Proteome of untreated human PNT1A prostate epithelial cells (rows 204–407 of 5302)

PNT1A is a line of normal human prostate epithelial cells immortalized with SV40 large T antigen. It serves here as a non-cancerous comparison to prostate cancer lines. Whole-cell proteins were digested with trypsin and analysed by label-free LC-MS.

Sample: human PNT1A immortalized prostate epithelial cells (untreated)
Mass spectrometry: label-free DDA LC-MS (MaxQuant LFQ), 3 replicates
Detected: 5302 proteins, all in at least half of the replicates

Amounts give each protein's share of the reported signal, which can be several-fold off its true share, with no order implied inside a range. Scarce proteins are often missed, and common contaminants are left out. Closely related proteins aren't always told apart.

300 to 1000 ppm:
AARS1
ACADVL
ACO2
AKAP12
ALDH7A1
AP2B1
ARF5
ATP2A2
CALM3/CALM2/CALM1
CAP1
CAV1
CAVIN1
CCT5
CCT7
CHD4
CLIC1
CNN2
CNN3
COPA
COPB1
COPB2
COX4I1
CS
CTNNA1
CYB5R3
CYCS
DARS1
DDB1
DDOST
DDX1
DDX3X
DDX5
DEK
DHX15
DIAPH1
DLD
DTYMK
EFTUD2
EIF2S1
EIF2S3/EIF2S3B
EIF3A
EIF3B
EIF4A3
EIF4G1
EPHX1
EPRS1
EZR
FAM98B
FEN1
FKBP3
FUBP1
G3BP1
GART
GCN1
GDI2
GLO1
GMPS
GOT1
GOT2
GSTO1
GTF2I
H1-0
HADHA
HADHB
HARS1
HINT1
HNRNPA0
HNRNPAB
HNRNPF
HNRNPR
HSD17B4
IDH2
ILF2
IMMT
IPO5
IPO9
KARS1
KHDRBS1
KHSRP
KTN1
LAP3
LASP1
LGALS1
LONP1
MACROH2A1
MAP4
MAPRE1
MDH1
MX1
MYH10
NAP1L1
NME1
NNMT
NNT
NONO
NSF
NSUN2
NUP205
OLA1
PA2G4
PAICS
PBK
PCBP1
PCBP2
PDIA6
PEBP1
PGD
PHB1
PHGDH
PLIN3
PLS3
PRDX5
PRKCSH
PRMT1
PSIP1
PSMA1
PSMA5
PSMA7
PSMB1
PSMC1
PSMC2
PSMD11
PSMD2
PSME2
RAB1B/RAB1C
RAB7A
RACK1
RAD23B
RARS1
RBMX
RPL10A
RPL11
RPL12
RPL13A
RPL15
RPL17
RPL18
RPL22
RPL23A
RPL24
RPL27
RPL3
RPL31
RPL35
RPL36
RPL5
RPL8
RPLP2
RPN2
RPS10/RPS10P5
RPS11
RPS14
RPS15A
RPS19
RPS20
RPS25
RPS3A
RPS6
RPS7
RPS8
RTCB
RUVBL1
RUVBL2
S100A6
SAMHD1
SDHA
SEPTIN2
SEPTIN7
SEPTIN9
SERBP1
SF3A1
SF3B2
SF3B3
SLC25A3
SLC25A5
SNRPD3
SRP14
SRP72
SRSF3
SSB
SSRP1
ST13/ST13P5/ST13P4
STAT1
SUPT16H
TALDO1
TARS1
TECR
TMPO
TP53
TPM2
TPR
TRIM4
TSN
UBE2I
UBE2N/UBE2NL
UGGT1
USP5
UTRN
VCP
VDAC1
WARS1
XPO1
YWHAH
YWHAQ